**Mus musculus Cyb5a, Cytochrome b5 (entries 1 to 277 of 554)**

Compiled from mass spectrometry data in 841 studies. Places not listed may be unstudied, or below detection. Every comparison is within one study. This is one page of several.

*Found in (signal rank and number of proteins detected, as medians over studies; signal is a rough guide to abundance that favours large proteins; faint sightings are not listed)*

• liver-recruited macrophages | no. 16 of 4600 (1 study)
• orthotopic ovarian tumor | no. 10 of 930 (1 study)
• splenic red pulp macrophages | no. 27 of 6400 (1 study)
• gonadal adipose tissue | no. 29 of 6400 (1 study)
• gonadal white adipocytes | no. 64 of 7600 (1 study)
• epididymal white adipose tissue | no. 52 of 4800 (5 studies, 19 to 1000)
• gonadal white adipose tissue | no. 25 of 1000 (1 study)
• hepatocytes | no. 54 of 3900 (5 studies, 24 to 1000)
• subcutaneous white adipose tissue | no. 70 of 6100 (3 studies, 36 to 97)
• peritoneal mast cells | no. 79 of 4700 (1 study)
• pancreatic cancer cells | no. 110 of 7100 (1 study)
• liver | no. 88 of 4500 (96 studies, middle half 48 to 330)
• granulosa cells | no. 98 of 3200 (1 study)
• alveolar macrophages | no. 110 of 4000 (1 study)
• mast cells | no. 150 of 6600 (1 study)
• femur | no. 170 of 6200 (1 study)
• reprogrammed hepatocytes | no. 140 of 3800 (1 study)
• oocytes and preimplantation embryos | no. 120 of 2600 (1 study)
• intestinal organoids | no. 170 of 4600 (3 studies, 94 to 380)
• peritoneal macrophages | no. 210 of 6800 (1 study)
• cerebral microvessels | no. 130 of 2300 (1 study)
• liver sinusoidal endothelial cells | no. 220 of 6500 (1 study)
• kidney tubules | no. 220 of 6100 (2 studies, 210 to 220)
• trachea | no. 100 of 1300 (1 study)
• γδT17 cells | no. 220 of 6100 (1 study)
• adipose tissue | no. 240 of 6500 (1 study)
• forearm bone | no. 240 of 6400 (1 study)
• prostate | no. 170 of 3100 (2 studies, 160 to 170)
• fetal liver HSPCs | no. 190 of 3800 (1 study)
• pelvis | no. 250 of 6100 (1 study)
• ovary | no. 270 of 6900 (2 studies, 120 to 420)
• kidney cortex | no. 150 of 1700 (2 studies, 110 to 190)
• lung | no. 260 of 5000 (21 studies, middle half 170 to 510)
• bone marrow-derived macrophages (Mus musculus with Mycobacterium avium) | no. 180 of 2100 (1 study)
• lung endothelial cells | no. 120 of 900 (1 study)
• bone marrow-derived dendritic cells | no. 210 of 2900 (2 studies, 180 to 250)
• bone marrow-derived dendritic cells (Mus musculus with Murine coronavirus) | no. 200 of 2600 (1 study)
• kidney | no. 270 of 4800 (26 studies, middle half 140 to 590)
• heart endothelial cells | no. 120 of 820 (1 study)
• glomeruli | no. 410 of 9700 (1 study)
• renal proximal tubule cells | no. 200 of 2000 (1 study)
• AML12 cells | no. 280 of 4100 (3 studies, 200 to 350)
• Hepa 1-6 cells | no. 400 of 7800 (1 study)
• intestinal epithelial cells | no. 390 of 7300 (1 study)
• astrocytes | no. 390 of 6800 (2 studies, 200 to 570)
• intestine | no. 370 of 6000 (4 studies, 170 to 760)
• abscess interface (Mus musculus with Staphylococcus aureus) | no. 230 of 2200 (1 study)
• visceral adipose tissue | no. 390 of 6300 (2 studies, 390 to 400)
• jejunum | no. 370 of 5400 (3 studies, 310 to 410)
• large intestine | no. 430 of 7300 (1 study)
• thymus | no. 440 of 7800 (3 studies, 300 to 450)
• Th2 cells | no. 430 of 7200 (2 studies, 370 to 490)
• Hoxb8-derived macrophages | no. 340 of 4300 (1 study)
• pancreatic cancer organoids | no. 370 of 5100 (1 study)
• lung adenocarcinoma cells | no. 390 of 5500 (1 study)
• small intestine | no. 370 of 5200 (3 studies, 320 to 390)
• calvaria | no. 360 of 4600 (1 study)
• skeletal muscle endothelial cells | no. 150 of 810 (1 study)
• pancreas | no. 460 of 7400 (2 studies, 340 to 590)
• primary hepatocytes | no. 380 of 4900 (2 studies, 7 to 760)
• small cell lung cancer cells | no. 410 of 5700 (1 study)
• stomach | no. 480 of 7700 (3 studies, 240 to 730)
• pericytes | no. 390 of 5000 (1 study)
• small intestine epithelium | no. 360 of 4200 (2 studies, 120 to 600)
• J774A.1 cells (Mus musculus with Mycobacterium smegmatis) | no. 120 of 430 (1 study)
• microglia | no. 430 of 6000 (9 studies, middle half 150 to 520)
• sciatic nerve | no. 410 of 5500 (6 studies, 320 to 960)
• calvarial osteoblasts | no. 390 of 4800 (1 study)
• macrophages | no. 420 of 5500 (2 studies, 410 to 420)
• aorta | no. 320 of 2800 (6 studies, 130 to 470)
• cardiac endothelial cells | no. 280 of 2100 (1 study)
• CD4+ T cells | no. 470 of 6100 (9 studies, middle half 450 to 810)
• IMG microglial cells | no. 540 of 7700 (2 studies, 470 to 600)
• immortalized bone marrow-derived macrophages | no. 420 of 4400 (5 studies, 160 to 940)
• intestinal villus | no. 200 of 1000 (1 study)
• back skin | no. 380 of 3600 (1 study)
• lymph node fibroblastic reticular cells | no. 330 of 2800 (1 study)
• intestinal juice | no. 120 of 360 (1 study)
• subcutaneous adipose tissue | no. 530 of 6200 (2 studies, 390 to 680)
• Paneth cells (Mus musculus with Salmonella enterica) | no. 460 of 4600 (1 study)
• brown adipose tissue | no. 440 of 4000 (10 studies, middle half 250 to 560)
• cortical GFP-negative cells | no. 440 of 3900 (2 studies, 300 to 570)
• RAW264.7 cells | no. 430 of 3800 (6 studies, 280 to 700)
• bone marrow-derived macrophages | no. 420 of 3500 (12 studies, middle half 300 to 610)
• dorsal root ganglion | no. 630 of 7900 (3 studies, 590 to 730)
• Paneth cells | no. 480 of 4600 (1 study)
• brain endothelial cells | no. 440 of 3700 (6 studies, 170 to 1100)
• paw skin | no. 620 of 6900 (2 studies, 470 to 760)
• EpH4 cells | no. 320 of 1800 (1 study)
• glomerulus | no. 480 of 4200 (5 studies, 250 to 660)
• hepatoma cells | no. 710 of 8600 (1 study)
• colon absorptive progenitor cells | no. 310 of 1600 (1 study)
• kidney abscess (Mus musculus with Staphylococcus aureus) | no. 360 of 2100 (1 study)
• pulmonary artery smooth muscle cells | no. 380 of 2200 (1 study)
• peritoneal exudate cells | no. 560 of 4700 (1 study)
• activated T cells | no. 390 of 2300 (1 study)
• iKras PDAC cells | no. 580 of 5100 (1 study)
• 3T3-L1 adipocytes | no. 440 of 3000 (1 study)
• colon enterocytes | no. 320 of 1500 (1 study)
• bone marrow inflammatory monocytes | no. 700 of 6700 (1 study)
• RAW264.7 cells (Mus musculus with Streptococcus suis) | no. 460 of 2800 (1 study)
• cancer-associated fibroblasts | no. 650 of 5500 (1 study)
• cecum | no. 580 of 4200 (1 study)
• spleen | no. 720 of 6600 (11 studies, middle half 520 to 880)
• colon crypt stem cells | no. 370 of 1600 (1 study)
• skin | no. 480 of 2600 (4 studies, 350 to 770)
• right ventricle | no. 660 of 4900 (3 studies, 480 to 1000)
• CD8+ T cells | no. 760 of 6500 (15 studies, middle half 550 to 1800)
• bEnd.3 cells | no. 690 of 5300 (2 studies, 590 to 790)
• KPK cells | no. 580 of 3700 (1 study)
• mesangial cells | no. 570 of 3500 (1 study)
• full-grown oocytes | no. 560 of 3200 (2 studies, 390 to 730)
• colon tuft cells | no. 280 of 830 (1 study)
• MutuDC cells | no. 800 of 6400 (1 study)
• bone marrow | no. 510 of 2600 (5 studies, 360 to 810)
• pancreatic epithelial cells | no. 740 of 5400 (1 study)
• kidney glomerulus | no. 940 of 8800 (1 study)
• ileum | no. 400 of 1600 (3 studies, 160 to 590)
• 1-cell embryo | no. 460 of 2000 (2 studies, 420 to 500)
• embryonic cerebral cortex | no. 800 of 6200 (2 studies, 760 to 850)
• suprachiasmatic nucleus | no. 410 of 1500 (1 study)
• hematopoietic progenitor cells | no. 860 of 6600 (1 study)
• cardiac outflow tract | no. 840 of 6200 (1 study)
• cecal submucosal edema | no. 480 of 2100 (1 study)
• left atrium | no. 790 of 5500 (1 study)
• NIH-3T3 cells | no. 720 of 4600 (8 studies, middle half 590 to 980)
• testis | no. 830 of 5900 (7 studies, 350 to 2500)
• metaphase II oocytes | no. 440 of 1600 (1 study)
• pancreatic islets | no. 820 of 5700 (6 studies, 640 to 3800)
• colon secretory progenitor cells | no. 360 of 1100 (1 study)
• BV-2 cells | no. 850 of 6100 (4 studies, 520 to 1600)
• cortical thymic epithelial cells | no. 600 of 2900 (1 study)
• mixed forebrain culture | no. 650 of 3300 (1 study)
• sublingual gland | no. 710 of 3900 (1 study)
• J774A.1 cells | no. 650 of 3200 (2 studies, 140 to 1200)
• hippocampal neurons | no. 990 of 7300 (2 studies, 870 to 1100)
• 2-cell embryo | no. 500 of 1800 (2 studies, 370 to 640)
• CLU177 cells | no. 750 of 4100 (1 study)
• tendon | no. 640 of 3000 (2 studies, 340 to 940)
• urine | no. 520 of 2000 (1 study)
• heart | no. 700 of 3500 (30 studies, middle half 420 to 960)
• right atrium | no. 870 of 5500 (1 study)
• immortalized macrophages | no. 840 of 4900 (1 study)
• proximal colon | no. 930 of 5900 (1 study)
• cortical cultures | no. 620 of 2700 (2 studies, 480 to 770)
• circle of Willis | no. 760 of 4000 (1 study)
• oocytes | no. 550 of 2000 (7 studies, 260 to 2700)
• cortico-hippocampal neurons | no. 750 of 3800 (1 study)
• sperm | no. 810 of 4200 (3 studies, 260 to 1000)
• submandibular gland | no. 780 of 3900 (1 study)
• cytotoxic T cells | no. 1000 of 6600 (5 studies, 940 to 1200)
• mini-oocytes | no. 990 of 6000 (1 study)
• glomerular endothelial cells | no. 830 of 4000 (1 study)
• intestinal dendritic cells | no. 320 of 580 (1 study)
• distal colon | no. 1000 of 6000 (1 study)
• intestinal crypts | no. 820 of 3800 (2 studies, 270 to 1400)
• left ventricle | no. 930 of 4800 (5 studies, 470 to 980)
• 4-cell embryo | no. 560 of 1700 (4 studies, 400 to 770)
• C2C12 myotubes | no. 820 of 3700 (4 studies, 330 to 2100)
• colon | no. 800 of 3400 (11 studies, middle half 590 to 850)
• T-cell blasts | no. 880 of 4100 (1 study)
• heart left ventricle | no. 650 of 2200 (6 studies, 360 to 2200)
• ileum (Mus musculus with Schistosoma mansoni) | no. 460 of 1100 (1 study)
• colon epithelium (Mus musculus with Citrobacter rodentium) | no. 1100 of 6300 (1 study)
• cortical cultures (Mus musculus with Human alphaherpesvirus 1) | no. 930 of 4100 (1 study)
• neuroblastoma tumor | no. 1300 of 8200 (2 studies, 1200 to 1400)
• CGR8 cells | no. 1100 of 6000 (1 study)
• aortic arch | no. 650 of 1900 (2 studies, 560 to 740)
• osteoclasts | no. 860 of 3400 (1 study)
• MII oocytes | no. 810 of 3000 (3 studies, 540 to 840)
• lung tumor | no. 1100 of 5000 (2 studies, 920 to 1200)
• preosteoclasts | no. 1100 of 5600 (1 study)
• activated splenocytes | no. 1100 of 5000 (1 study)
• cerebral cortex | no. 1100 of 5000 (13 studies, middle half 790 to 2800)
• anterior presomitic mesoderm | no. 1300 of 7500 (1 study)
• heart infarct border zone | no. 820 of 2900 (1 study)
• MC3T3 cells | no. 330 of 480 (1 study)
• spinal cord macrophages | no. 1500 of 8400 (1 study)
• posterior presomitic mesoderm | no. 1400 of 7400 (1 study)
• gastrocnemius muscle | no. 890 of 3100 (6 studies, 33 to 1400)
• embryonic fibroblasts | no. 1100 of 4700 (25 studies, middle half 650 to 1900)
• intestinal smooth muscle | no. 500 of 960 (1 study)
• embryonic stem cells | no. 1100 of 4900 (24 studies, middle half 870 to 1700)
• rectus femoris muscle | no. 840 of 2700 (1 study)
• alveolar type 2 cells | no. 1000 of 3700 (1 study)
• embryo | no. 1200 of 5400 (2 studies, 740 to 1700)
• skin fibroblasts | no. 1200 of 5400 (1 study)
• neural progenitor cells | no. 1000 of 4000 (2 studies, 620 to 1500)
• colon epithelial cells | no. 1100 of 4700 (5 studies, 300 to 1900)
• forepaw | no. 980 of 3500 (1 study)
• MPC3 cells | no. 840 of 2500 (1 study)
• marginal zone B cells | no. 1200 of 4900 (1 study)
• somites | no. 1400 of 7500 (1 study)
• lung neutrophils | no. 1100 of 4000 (2 studies, 390 to 1700)
• liver endothelial cells | no. 1100 of 4100 (1 study)
• splenic marginal zone B cells | no. 1200 of 4900 (1 study)
• Hoxb8-derived neutrophils | no. 1000 of 3900 (1 study)
• tibialis anterior muscle | no. 740 of 1900 (2 studies, 460 to 1000)
• podocytes | no. 1200 of 5500 (2 studies, 500 to 2000)
• muscle-tendon junction | no. 990 of 3400 (1 study)
• morula | no. 850 of 2400 (4 studies, 700 to 1700)
• hippocampal slice culture | no. 730 of 1800 (1 study)
• soleus muscle | no. 1200 of 4500 (6 studies, 380 to 2700)
• hematopoietic stem cells | no. 680 of 1500 (3 studies, 290 to 820)
• bronchoalveolar lavage fluid | no. 760 of 1900 (2 studies, 560 to 960)
• frontal cortex | no. 1100 of 4200 (3 studies, 290 to 2500)
• spinal cord stem cell cultures | no. 1600 of 7700 (1 study)
• gastric epithelial cells | no. 1200 of 4400 (1 study)
• colonic mucus | no. 690 of 1500 (1 study)
• Pfa1 embryonic fibroblasts | no. 940 of 2800 (1 study)
• peripheral nerve | no. 970 of 2900 (1 study)
• small mesenteric artery | no. 590 of 1100 (1 study)
• GT1-7 cells | no. 1100 of 3700 (1 study)
• BMA3.1A7 cells | no. 1400 of 5500 (1 study)
• middle cerebral artery | no. 610 of 1100 (1 study)
• lineage-negative bone marrow cells | no. 1200 of 4000 (1 study)
• neural stem cells | no. 1200 of 4000 (3 studies, 720 to 1400)
• 8-cell embryo | no. 840 of 1900 (4 studies, 430 to 1200)
• monocytic MDSCs | no. 830 of 1900 (1 study)
• colon (Mus musculus with Citrobacter rodentium) | no. 1300 of 4700 (1 study)
• RIL-175 cells | no. 840 of 1900 (1 study)
• skeletal muscle | no. 1100 of 3300 (13 studies, middle half 770 to 1200)
• splenic CD4+ T cells | no. 800 of 1700 (1 study)
• spleen T cells | no. 1100 of 3300 (1 study)
• kidney medullary cells | no. 1300 of 4200 (1 study)
• muscle stem cells | no. 1500 of 5900 (2 studies, 660 to 2400)
• muscle | no. 1200 of 3500 (1 study)
• cortical neurons | no. 1500 of 5200 (8 studies, middle half 1200 to 1700)
• saliva | no. 1100 of 2700 (1 study)
• brain | no. 1500 of 5300 (41 studies, middle half 1000 to 1900)
• hypothalamus | no. 1400 of 5000 (8 studies, middle half 1200 to 1600)
• intestinal crypt (Paneth cell-enriched) | no. 660 of 1000 (1 study)
• pluripotent stem cells | no. 1700 of 7000 (1 study)
• cerebellum | no. 1400 of 4500 (10 studies, middle half 1100 to 1700)
• blood plasma | no. 710 of 1100 (2 studies, 590 to 830)
• quadriceps muscle | no. 1200 of 3100 (3 studies, 480 to 1300)
• cochlea | no. 820 of 1500 (1 study)
• Ba/F3 cells | no. 1500 of 4900 (3 studies, 1500 to 1600)
• primary myoblasts | no. 1500 of 5000 (2 studies, 1100 to 1900)
• Hoxb8 progenitor cells | no. 1500 of 4800 (1 study)
• C2C12 cells | no. 1700 of 6100 (2 studies, 990 to 2400)
• dorsal root ganglion macrophages | no. 920 of 1900 (1 study)
• reticulocytes | no. 970 of 2000 (1 study)
• cerebrospinal fluid | no. 930 of 1800 (1 study)
• cultured microglia | no. 1800 of 7000 (1 study)
• hippocampal CA pyramidal cell layer | no. 1300 of 3800 (1 study)
• skeletal muscle fibers | no. 950 of 1800 (1 study)
• head | no. 1700 of 5800 (1 study)
• pre-B cells | no. 1200 of 3100 (1 study)
• gastruloids | no. 1600 of 5000 (1 study)
• bone marrow neutrophils | no. 1400 of 4000 (3 studies, 970 to 2500)
• cortex | no. 1300 of 3400 (4 studies, 630 to 1600)
• tenocytes | no. 1800 of 6200 (1 study)
• hippocampus | no. 1500 of 4300 (38 studies, middle half 1100 to 2000)
• AML cells | no. 1700 of 5600 (1 study)
• dentate gyrus granule cell layer | no. 1400 of 3700 (1 study)
• lacrimal gland | no. 900 of 1500 (1 study)
• lung tumor-derived cells | no. 1100 of 2000 (1 study)
• forebrain | no. 1600 of 4700 (2 studies, 1200 to 2000)
• leukemia stem cells | no. 1800 of 6100 (2 studies, 1100 to 2600)
• neural retina | no. 1700 of 5300 (1 study)
• medial prefrontal cortex | no. 1200 of 2400 (1 study)
• striatum | no. 1700 of 5200 (8 studies, middle half 1300 to 2600)
• retina | no. 1600 of 4500 (10 studies, middle half 1500 to 1700)
• naive CD8+ T cells | no. 1700 of 4700 (2 studies, 1500 to 1900)
• CT26 cells | no. 1100 of 2100 (1 study)
• nucleus accumbens | no. 1500 of 3600 (2 studies, 880 to 2100)
• lung fibroblasts | no. 2100 of 7100 (1 study)
• tail tendon | no. 1200 of 2300 (1 study)
• mIMCD-3 cells | no. 1800 of 5100 (2 studies, 1700 to 1900)
• ventral tegmental area | no. 1000 of 1700 (1 study)
• T cells | no. 1800 of 5100 (4 studies, 610 to 3200)
• caudate putamen | no. 970 of 1500 (1 study)
• bone marrow monocytes | no. 1600 of 4100 (1 study)
• LM3 cells | no. 2000 of 5800 (1 study)
• germinal vesicle oocytes | no. 1600 of 3800 (2 studies, 480 to 2700)
• cardiomyocytes | no. 1600 of 3900 (2 studies, 960 to 2300)